Sus scrofa Carnosine dipeptidase 2 (CNDP2)

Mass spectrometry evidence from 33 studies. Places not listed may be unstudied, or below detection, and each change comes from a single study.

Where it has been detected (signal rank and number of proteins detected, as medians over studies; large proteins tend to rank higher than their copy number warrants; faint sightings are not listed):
- jejunum | rank 69 of 3500 (1 study)
- jejunum | rank 43 of 1300 (1 study)
- kidney | rank 110 of 3300 (1 study)
- jejunum (Sus scrofa domesticus with Porcine epidemic diarrhea virus) | rank 74 of 1300 (1 study)
- distal colon | rank 130 of 3200 (1 study)
- endometrium | rank 170 of 5100 (1 study)
- peripheral blood mononuclear cells | rank 180 of 2800 (1 study)
- duodenum | rank 210 of 3500 (1 study)
- stomach pylorus | rank 210 of 3000 (1 study)
- ileum | rank 230 of 3300 (1 study)
- proximal colon | rank 260 of 3500 (1 study)
- lung | rank 240 of 2800 (2 studies, 140 to 350)
- lung lower lobe | rank 260 of 3200 (1 study)
- cerebral cortex | rank 330 of 4600 (1 study)
- lung upper lobe | rank 300 of 2900 (1 study)
- caudate nucleus | rank 420 of 5100 (1 study)
- stomach fundus | rank 300 of 2400 (1 study)
- liver | rank 380 of 3700 (2 studies, 220 to 540)
- pancreas | rank 620 of 6500 (2 studies, 540 to 700)
- airway leukocytes | rank 390 of 2400 (1 study)
- lung | rank 510 of 4200 (2 studies, 480 to 540)
- vocal fold | rank 320 of 1600 (1 study)
- pancreatic ductal organoids | rank 740 of 8300 (1 study)
- heart left ventricle | rank 490 of 3500 (1 study)
- breast | rank 390 of 2200 (1 study)
- cecum | rank 530 of 3500 (1 study)
- anterior pituitary cells | rank 720 of 6400 (1 study)
- left ventricle | rank 640 of 5000 (1 study)
- small intestine submucosa | rank 340 of 1300 (1 study)
- left atrium | rank 710 of 5200 (1 study)
- right atrium | rank 730 of 5200 (1 study)
- right ventricle | rank 780 of 5000 (1 study)
- IPEC-J2 cells | rank 500 of 2000 (1 study)
- IPEC-J2 cells (Sus scrofa with Salmonella enterica) | rank 660 of 2100 (1 study)
- sperm | rank 700 of 1800 (1 study)
- granulosa cells | rank 1000 of 3700 (2 studies, 760 to 1300)
- heart | rank 950 of 2400 (1 study)
- longissimus dorsi muscle | rank 1500 of 5100 (1 study)
- sperm | rank 1100 of 1700 (1 study)
- artery | rank 1300 of 2100 (1 study)
- skeletal muscle | rank 2000 of 3000 (1 study)

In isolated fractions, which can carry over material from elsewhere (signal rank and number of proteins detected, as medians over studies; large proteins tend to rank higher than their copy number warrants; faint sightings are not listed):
- kidney, cytosol | rank 17 of 1600 (1 study)
- liver, cytosol | rank 130 of 1300 (1 study)
- seminal plasma, extracellular vesicles | rank 440 of 1700 (2 studies)

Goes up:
- blood plasma of female Yorkshire pigs depleted of abundant proteins, 36 h into the experiment; abdominal sepsis with early APRV vs sham laparotomy: 4.2x (n=4)
- skeletal muscle (tibialis cranialis) of 3.5-month-old pigs; Duchenne muscular dystrophy model (DMD exon 52 deletion) vs wild type: 2.5x (n=3)

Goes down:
- jejunum of 7-day-old piglets; PEDV infection vs uninfected control: 2x (n=7)

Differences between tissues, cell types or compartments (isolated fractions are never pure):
- gastrointestinal mucus of adult pig; jejunum vs proximal colon: 1.5x higher (n=3)